# 5576101 (Uncharacterized protein), Aedes aegypti

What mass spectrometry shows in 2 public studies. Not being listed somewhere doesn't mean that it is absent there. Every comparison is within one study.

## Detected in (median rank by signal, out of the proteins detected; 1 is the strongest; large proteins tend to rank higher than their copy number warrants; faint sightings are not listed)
Aag-2 cells (Aedes aegypti with Chikungunya virus): #480 of 1300 (1 study)
Aag-2 cells: #670 of 1400 (1 study)
testis (Aedes aegypti with Wolbachia pipientis): #1600 of 2400 (1 study)